**DCAF8, DDB1 and CUL4 associated factor 8 in Sus scrofa**

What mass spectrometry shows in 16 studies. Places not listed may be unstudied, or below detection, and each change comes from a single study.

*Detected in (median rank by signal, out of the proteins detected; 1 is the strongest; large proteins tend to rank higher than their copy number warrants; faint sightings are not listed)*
oocytes: #400 of 1700 (1 study)
pituitary gland: #1700 of 6400 (1 study)
pancreatic ductal organoids: #2200 of 8300 (1 study)
lung: #2200 of 6100 (1 study)
right ventricle: #2000 of 5000 (1 study)
left ventricle: #2100 of 5000 (1 study)
ileum: #1800 of 3300 (1 study)
longissimus dorsi muscle: #2200 of 5100 (1 study)
liver: #2500 of 5600 (1 study)
skeletal muscle: #1900 of 3000 (1 study)
right atrium: #2500 of 5200 (1 study)
kidney: #2100 of 3300 (1 study)
left atrium: #2600 of 5200 (1 study)
granulosa cells: #2400 of 4300 (1 study)
duodenum: #2200 of 3500 (1 study)
pancreas: #3000 of 6500 (2 studies, 2700 to 3300)
heart left ventricle: #2300 of 3500 (1 study)
lung: #3000 of 4600 (1 study)

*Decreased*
240 days vs 60 days of age [backfat of Ningxiang barrow pigs]: 1.3-fold (n=3)
360 days vs 60 days of age [backfat of Ningxiang barrow pigs]: 1.3-fold (n=3)